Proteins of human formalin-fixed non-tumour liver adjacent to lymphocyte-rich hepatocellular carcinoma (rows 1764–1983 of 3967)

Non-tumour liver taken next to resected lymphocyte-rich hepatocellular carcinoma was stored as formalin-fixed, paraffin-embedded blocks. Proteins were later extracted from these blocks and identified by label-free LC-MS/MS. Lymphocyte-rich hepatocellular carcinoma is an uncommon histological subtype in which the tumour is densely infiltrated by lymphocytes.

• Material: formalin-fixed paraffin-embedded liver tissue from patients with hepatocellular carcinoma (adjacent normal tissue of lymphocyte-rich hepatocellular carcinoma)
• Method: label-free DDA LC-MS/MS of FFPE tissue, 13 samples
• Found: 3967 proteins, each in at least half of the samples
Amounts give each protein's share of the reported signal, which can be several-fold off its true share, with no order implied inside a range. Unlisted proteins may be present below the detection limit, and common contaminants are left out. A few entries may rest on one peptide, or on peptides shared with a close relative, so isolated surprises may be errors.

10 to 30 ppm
ABHD11 (sn-1-specific diacylglycerol lipase ABHD11) [Q8NFV4]; ADSS2 (Adenylosuccinate synthetase isozyme 2) [P30520]; AEBP1 (Adipocyte enhancer-binding protein 1) [Q8IUX7]; AGO2 (Protein argonaute-2) [Q9UKV8]; AGPAT2 (1-acyl-sn-glycerol-3-phosphate acyltransferase beta) [O15120]; AIMP1 (Aminoacyl tRNA synthase complex-interacting multifunctional protein 1) [Q12904]; ALG2 (Alpha-1,3/1,6-mannosyltransferase ALG2) [Q9H553]; AP1S1 (AP-1 complex subunit sigma-1A) [P61966]; AP2A1 (AP-2 complex subunit alpha-1) [O95782]; AP3M1 (AP-3 complex subunit mu-1) [Q9Y2T2].
ARHGAP1 (Rho GTPase-activating protein 1) [Q07960]; ARPC1A (Actin-related protein 2/3 complex subunit 1A) [Q92747]; ARRB1 (Beta-arrestin-1) [P49407]; ASPG (60 kDa lysophospholipase) [Q86U10]; ASPH (Aspartyl/asparaginyl beta-hydroxylase) [Q12797]; ATP6AP1 (V-type proton ATPase subunit S1) [Q15904]; ATXN10 (Ataxin-10) [Q9UBB4]; BAG6 (Large proline-rich protein BAG6) [P46379]; BCO2 (Carotenoid-cleaving dioxygenase, mitochondrial) [Q9BYV7]; C8B (Complement component C8 beta chain) [P07358].
CARS1 (Cysteine--tRNA ligase, cytoplasmic) [P49589]; CASP1 (Caspase-1) [P29466]; CAST (Calpastatin) [P20810]; CCAR1 (Cell division cycle and apoptosis regulator protein 1) [Q8IX12]; CD36 (Platelet glycoprotein 4) [P16671]; CDC42 (Cell division control protein 42 homolog) [P60953]; CDH2 (Cadherin-2) [P19022]; CDV3 (Protein CDV3 homolog) [Q9UKY7]; CHTOP (Chromatin target of PRMT1 protein) [Q9Y3Y2]; CLC (Galectin-10) [Q05315].
CNOT1 (CCR4-NOT transcription complex subunit 1) [A5YKK6]; COL12A1 (Collagen alpha-1(XII) chain) [Q99715]; COMMD2 (COMM domain-containing protein 2) [Q86X83]; COPG2 (Coatomer subunit gamma-2) [Q9UBF2]; COQ6 (Ubiquinone biosynthesis monooxygenase COQ6, mitochondrial) [Q9Y2Z9]; COQ9 (Ubiquinone biosynthesis protein COQ9, mitochondrial) [O75208]; CORO1A (Coronin-1A) [P31146]; CORO7 (Coronin-7) [P57737]; COX20 (Cytochrome c oxidase assembly protein COX20, mitochondrial) [Q5RI15]; CRYAB (Alpha-crystallin B chain) [P02511].
CSNK1A1 (Casein kinase I isoform alpha) [P48729]; CSNK2A1 (Casein kinase II subunit alpha) [P68400]; CSRP1 (Cysteine and glycine-rich protein 1) [P21291]; CTSS (Cathepsin S) [P25774]; CUL2 (Cullin-2) [Q13617]; CUTA (Protein CutA) [O60888]; CYP4A22 (Cytochrome P450 4A22) [Q5TCH4]; DAD1 (Dolichyl-diphosphooligosaccharide--protein glycosyltransferase subunit DAD1) [P61803]; DCPS (m7GpppX diphosphatase) [Q96C86]; DCTN1 (Dynactin subunit 1) [Q14203].
DCTN3 (Dynactin subunit 3) [O75935]; DDI2 (Protein DDI1 homolog 2) [Q5TDH0]; DDX23 (Probable ATP-dependent RNA helicase DDX23) [Q9BUQ8]; DEPTOR (DEP domain-containing mTOR-interacting protein) [Q8TB45]; DES (Desmin) [P17661]; DHODH (Dihydroorotate dehydrogenase (quinone), mitochondrial) [Q02127]; DIABLO (Diablo IAP-binding mitochondrial protein) [Q9NR28]; DMD (Dystrophin) [P11532]; DRG1 (Developmentally-regulated GTP-binding protein 1) [Q9Y295]; ECM1 (Extracellular matrix protein 1) [Q16610].
EEF1A2 (Elongation factor 1-alpha 2) [Q05639]; EEF1E1 (Eukaryotic translation elongation factor 1 epsilon-1) [O43324]; ELAC2 (Zinc phosphodiesterase ELAC protein 2) [Q9BQ52]; EPB41 (Protein 4.1) [P11171]; EPB41L2 (Band 4.1-like protein 2) [O43491]; ESPN (Espin) [B1AK53]; ESYT2 (Extended synaptotagmin-2) [A0FGR8]; EVL (Ena/VASP-like protein) [Q9UI08]; F13A1 (Coagulation factor XIII A chain) [P00488]; FARSA (Phenylalanine--tRNA ligase alpha subunit) [Q9Y285].
FBLN5 (Fibulin-5) [Q9UBX5]; FGL1 (Fibrinogen-like protein 1) [Q08830]; FKBP11 (Peptidyl-prolyl cis-trans isomerase FKBP11) [Q9NYL4]; FMR1 (Fragile X messenger ribonucleoprotein 1) [Q06787]; FXN (Frataxin, mitochondrial) [Q16595]; GAR1 (H/ACA ribonucleoprotein complex subunit 1) [Q9NY12]; GCA (Grancalcin) [P28676]; GMPPA (Mannose-1-phosphate guanylyltransferase regulatory subunit alpha) [Q96IJ6]; GOSR2 (Golgi SNAP receptor complex member 2) [O14653]; GSDMD (Gasdermin-D) [P57764].
HINT1 (Adenosine 5'-monophosphoramidase HINT1) [P49773]; HLA-DPA1 (HLA class II histocompatibility antigen, DP alpha 1 chain) [P20036]; HLA-DPB1 (HLA class II histocompatibility antigen, DP beta 1 chain) [P04440]; HNRNPA0 (Heterogeneous nuclear ribonucleoprotein A0) [Q13151]; HNRNPUL2 (Heterogeneous nuclear ribonucleoprotein U-like protein 2) [Q1KMD3]; HPCAL1 (Hippocalcin-like protein 1) [P37235]; HSPH1 (Heat shock protein 105 kDa) [Q92598]; HTRA2 (Serine protease HTRA2, mitochondrial) [O43464]; ICAM1 (Intercellular adhesion molecule 1) [P05362]; IGHA2 (Immunoglobulin heavy constant alpha 2) [P01877].
IGLC6 (Immunoglobulin lambda constant 6) [P0CF74]; IGSF8 (Immunoglobulin superfamily member 8) [Q969P0]; ILKAP (Integrin-linked kinase-associated serine/threonine phosphatase 2C) [Q9H0C8]; ISYNA1 (Inositol-3-phosphate synthase 1) [Q9NPH2]; ITGB2 (Integrin beta-2) [P05107]; KIF13B (Kinesin-like protein KIF13B) [Q9NQT8]; KIF5B (Kinesin-1 heavy chain) [P33176]; LASP1 (LIM and SH3 domain protein 1) [Q14847]; LMCD1 (LIM and cysteine-rich domains protein 1) [Q9NZU5]; LPCAT3 (Lysophospholipid acyltransferase 5) [Q6P1A2].
LZIC (Protein LZIC) [Q8WZA0]; MAN2C1 (Alpha-mannosidase 2C1) [Q9NTJ4]; MANF (Mesencephalic astrocyte-derived neurotrophic factor) [P55145]; MAP1S (Microtubule-associated protein 1S) [Q66K74]; MAP2K4 (Dual specificity mitogen-activated protein kinase kinase 4) [P45985]; MAP7 (Ensconsin) [Q14244]; MARCHF5 (E3 ubiquitin-protein ligase MARCHF5) [Q9NX47]; MBL2 (Mannose-binding protein C) [P11226]; MCM6 (DNA replication licensing factor MCM6) [Q14566]; MECR (Enoyl-[acyl-carrier-protein] reductase, mitochondrial) [Q9BV79].
MLXIPL (Carbohydrate-responsive element-binding protein) [Q9NP71]; MOB1B (MOB kinase activator 1B) [Q7L9L4]; MRPL19 (Large ribosomal subunit protein bL19m) [P49406]; MRPL24 (Large ribosomal subunit protein uL24m) [Q96A35]; MRPL27 (Large ribosomal subunit protein bL27m) [Q9P0M9]; MRPL3 (Large ribosomal subunit protein uL3m) [P09001]; MRPL40 (Large ribosomal subunit protein mL40) [Q9NQ50]; MRPS23 (Small ribosomal subunit protein mS23) [Q9Y3D9]; MST1 (Hepatocyte growth factor-like protein) [P26927]; MTA2 (Metastasis-associated protein MTA2) [O94776].
MYEF2 (Myelin expression factor 2) [Q9P2K5]; MYL9 (Myosin regulatory light polypeptide 9) [P24844]; MYO18A (Unconventional myosin-XVIIIa) [Q92614]; MYO1F (Unconventional myosin-If) [O00160]; NAXE (NAD(P)H-hydrate epimerase) [Q8NCW5]; NCLN (BOS complex subunit NCLN) [Q969V3]; NCOA5 (Nuclear receptor coactivator 5) [Q9HCD5]; NDUFA12 (NADH dehydrogenase [ubiquinone] 1 alpha subcomplex subunit 12) [Q9UI09]; NDUFAF3 (NADH dehydrogenase [ubiquinone] 1 alpha subcomplex assembly factor 3) [Q9BU61]; NDUFS8 (NADH dehydrogenase [ubiquinone] iron-sulfur protein 8, mitochondrial) [O00217].
NEU1 (Sialidase-1) [Q99519]; NFS1 (Cysteine desulfurase) [Q9Y697]; NLRX1 (NLR family member X1) [Q86UT6]; NQO2 (Ribosyldihydronicotinamide dehydrogenase [quinone]) [P16083]; NTAN1 (Protein N-terminal asparagine amidohydrolase) [Q96AB6]; NTPCR (Cancer-related nucleoside-triphosphatase) [Q9BSD7]; NUDT9 (ADP-ribose pyrophosphatase, mitochondrial) [Q9BW91]; NUP85 (Nuclear pore complex protein Nup85) [Q9BW27]; NUTF2 (Nuclear transport factor 2) [P61970]; PAIP1 (Polyadenylate-binding protein-interacting protein 1) [Q9H074].
PAK2 (Serine/threonine-protein kinase PAK 2) [Q13177]; PALM3 (Paralemmin-3) [A6NDB9]; PDAP1 (28 kDa heat- and acid-stable phosphoprotein) [Q13442]; PDCD4 (Programmed cell death protein 4) [Q53EL6]; PDZK1 (Na(+)/H(+) exchange regulatory cofactor NHE-RF3) [Q5T2W1]; PFDN2 (Prefoldin subunit 2) [Q9UHV9]; PMPCA (Mitochondrial-processing peptidase subunit alpha) [Q10713]; PON2 (Serum paraoxonase/arylesterase 2) [Q15165]; PPP6C (Serine/threonine-protein phosphatase 6 catalytic subunit) [O00743]; PPP6R2 (Serine/threonine-protein phosphatase 6 regulatory subunit 2) [O75170].
PPT1 (Palmitoyl-protein thioesterase 1) [P50897]; PRMT5 (Protein arginine N-methyltransferase 5) [O14744]; PRPF19 (Pre-mRNA-processing factor 19) [Q9UMS4]; PRRC1 (Protein PRRC1) [Q96M27]; PSMD7 (26S proteasome non-ATPase regulatory subunit 7) [P51665]; PSMD8 (26S proteasome non-ATPase regulatory subunit 8) [P48556]; PSPC1 (Paraspeckle component 1) [Q8WXF1]; PTPN11 (Tyrosine-protein phosphatase non-receptor type 11) [Q06124]; PTPN6 (Tyrosine-protein phosphatase non-receptor type 6) [P29350]; PYCARD (Apoptosis-associated speck-like protein containing a CARD) [Q9ULZ3].
PYCR3 (Pyrroline-5-carboxylate reductase 3) [Q53H96]; RAB4B (Ras-related protein Rab-4B) [P61018]; RANBP1 (Ran-specific GTPase-activating protein) [P43487]; RAP2B (Ras-related protein Rap-2b) [P61225]; RBP5 (Retinol-binding protein 5) [P82980]; RDH14 (Retinol dehydrogenase 14) [Q9HBH5]; REXO2 (Oligoribonuclease, mitochondrial) [Q9Y3B8]; RMDN1 (Regulator of microtubule dynamics protein 1) [Q96DB5]; RPA1 (Replication protein A 70 kDa DNA-binding subunit) [P27694]; RPL35A (Large ribosomal subunit protein eL33) [P18077].
RPS5 (Small ribosomal subunit protein uS7) [P46782]; RRAS2 (Ras-related protein R-Ras2) [P62070]; S100A13 (Protein S100-A13) [Q99584]; SAE1 (SUMO-activating enzyme subunit 1) [Q9UBE0]; SEC63 (Translocation protein SEC63 homolog) [Q9UGP8]; SERPINA5 (Plasma serine protease inhibitor) [P05154]; SF3A1 (Splicing factor 3A subunit 1) [Q15459]; SFXN2 (Sideroflexin-2) [Q96NB2]; SH3BGRL (Adapter SH3BGRL) [O75368]; SIRT3 (NAD-dependent protein deacetylase sirtuin-3, mitochondrial) [Q9NTG7].
SLC25A22 (Mitochondrial glutamate carrier 1) [Q9H936]; SLC25A46 (Mitochondrial outer membrane protein SLC25A46) [Q96AG3]; SLC25A6 (ADP/ATP translocase 3) [P12236]; SLC37A4 (Glucose-6-phosphate exchanger SLC37A4) [O43826]; SLC39A14 (Metal cation symporter ZIP14) [Q15043]; SLC3A2 (Amino acid transporter heavy chain SLC3A2) [P08195]; SMAP2 (Stromal membrane-associated protein 2) [Q8WU79]; SMARCA5 (SWI/SNF-related matrix-associated actin-dependent regulator of chromatin subfamily A member 5) [O60264]; SMS (Spermine synthase) [P52788]; SNX17 (Sorting nexin-17) [Q15036].
SNX5 (Sorting nexin-5) [Q9Y5X3]; SRI (Sorcin) [P30626]; SRP54 (Signal recognition particle subunit SRP54) [P61011]; STIM1 (Stromal interaction molecule 1) [Q13586]; STRAP (Serine-threonine kinase receptor-associated protein) [Q9Y3F4]; STT3B (Dolichyl-diphosphooligosaccharide--protein glycosyltransferase subunit STT3B) [Q8TCJ2]; STXBP6 (Syntaxin-binding protein 6) [Q8NFX7]; SUPT5H (Transcription elongation factor SPT5) [O00267]; TAPBP (Tapasin) [O15533]; TCIRG1 (V-type proton ATPase 116 kDa subunit a 3) [Q13488].
TJP1 (Tight junction protein 1) [Q07157]; TMOD3 (Tropomodulin-3) [Q9NYL9]; TNFAIP2 (Tumor necrosis factor alpha-induced protein 2) [Q03169]; TNS1 (Tensin-1) [Q9HBL0]; TOM1L1 (TOM1-like protein 1) [O75674]; TP53RK (EKC/KEOPS complex subunit TP53RK) [Q96S44]; TRA2A (Transformer-2 protein homolog alpha) [Q13595]; TRA2B (Transformer-2 protein homolog beta) [P62995]; TSFM (Elongation factor Ts, mitochondrial) [P43897]; TUBB4A (Tubulin beta-4A chain) [P04350].
TUBB6 (Tubulin beta-6 chain) [Q9BUF5]; TUBG1 (Tubulin gamma-1 chain) [P23258]; UBE2L3 (Ubiquitin-conjugating enzyme E2 L3) [P68036]; UCHL5 (Ubiquitin carboxyl-terminal hydrolase isozyme L5) [Q9Y5K5]; USP7 (Ubiquitin carboxyl-terminal hydrolase 7) [Q93009]; USP9X (Ubiquitin carboxyl-terminal hydrolase 9X) [Q93008]; VAPA (Vesicle-associated membrane protein-associated protein A) [Q9P0L0]; VASP (Vasodilator-stimulated phosphoprotein) [P50552]; VIL1 (Villin-1) [P09327]; VPS29 (Vacuolar protein sorting-associated protein 29) [Q9UBQ0].